**Positive-mode metabolites in human packed red blood cells after one day of cold storage**

Packed red blood cells from healthy adult donors were collected by apheresis, leukocyte-depleted and stored at 1–6 °C in ACD-A anticoagulant and AS-3 additive, which contains adenine to support ATP synthesis. A small sample of the stored cells was extracted and measured by reversed-phase LC-MS in positive ion mode.

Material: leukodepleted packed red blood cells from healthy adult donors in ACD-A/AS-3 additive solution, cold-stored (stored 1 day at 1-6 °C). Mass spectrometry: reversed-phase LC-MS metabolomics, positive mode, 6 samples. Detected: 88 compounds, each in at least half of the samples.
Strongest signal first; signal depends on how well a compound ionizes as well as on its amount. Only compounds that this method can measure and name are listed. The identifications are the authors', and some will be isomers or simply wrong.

rank,name,found_in
1,Adenine,6/6
2,CAR 18:1,6/6
3,CAR 16:0,6/6
4,Creatine,6/6
5,Phenylalanine,6/6
6,Glutathione,6/6
7,CAR 18:0,6/6
8,Proline,6/6
9,Tryptophan,6/6
10,Choline,6/6
11,Valine,6/6
12,Carnitine,6/6
13,Leucine or Isoleucine,6/6
14,CAR 2:0,6/6
15,Glutathione disulfide,6/6
16,CAR 14:0,6/6
17,IDP,6/6
18,Creatinine,6/6
19,Dehydroascorbic acid,6/6
20,Acetylcholine,6/6
21,CAR 3:0,6/6
22,Spermine,6/6
23,Glutamine,6/6
24,2-Oxoglutaric acid,6/6
25,AMP,6/6
26,CAR 16:1,6/6
27,Spermidine,6/6
28,Glutamic acid,6/6
29,Nicotinamide,6/6
30,CAR 18:2;OH,6/6
31,Tyrosine,6/6
32,CAR 4:0;DC,6/6
33,CAR 20:4,6/6
34,5-Oxoproline,6/6
35,CAR 4:0,6/6
36,CAR 5:0;OH,6/6
37,CAR 4:0;OH,6/6
38,5-Hydroxyisouric acid,6/6
39,Threonine,6/6
40,"5,6-Dihydrothymine",6/6
41,Lysine,6/6
42,Histidine,6/6
43,Dimethylglycine,6/6
44,Methionine,6/6
45,Anthranilic acid,6/6
46,Glucosamine 1-phosphate,6/6
47,Ornithine,6/6
48,Citrulline,6/6
49,cAMP,6/6
50,Pantothenic acid,6/6
51,CMP-N-acetylneuraminic acid,6/6
52,5-Hydroxytryptophan,6/6
53,CAR 14:1,6/6
54,S-Adenosylhomocysteine,6/6
55,Kynurenine,6/6
56,CAR 8:1,6/6
57,S-Adenosylmethionine,6/6
58,CAR 12:0,6/6
59,Sphingosine,6/6
60,Hypoxanthine,6/6
61,N-Methylethanolamine phosphate,6/6
62,Glycine,6/6
63,Arginine,6/6
64,CAR 10:1,6/6
65,CAR 8:0,6/6
66,Biliverdin,6/6
67,NADPH,6/6
68,trans-4-Hydroxyproline,6/6
69,Erythrose 4-phosphate,6/6
70,Asparagine,6/6
71,CAR 12:1,6/6
72,NAD+,5/6
73,Allantoic acid,6/6
74,CAR 6:0;DC,6/6
75,Cysteinylglycine,6/6
76,5-Hydroxyindoleacetic acid,6/6
77,Adenosine,6/6
78,N-Acetylornithine,6/6
79,CAR 5:1,6/6
80,Serotonin,6/6
81,6-Hydroxykynurenic acid,6/6
82,4-Acetamidobutanoic acid,6/6
83,CAR 20:0,6/6
84,S-Glutathionylcysteine,5/6
85,gamma-Glutamylcysteine,6/6
86,Pantetheine,6/6
87,GMP,6/6
88,Phosphocreatine,6/6

Adenine tops the list largely because it is supplied by the additive solution. Long-chain acylcarnitines, which red cells use to repair oxidized membrane lipids, are prominent along with creatine and glutathione. Amino acids such as phenylalanine, proline, tryptophan and valine are also abundant.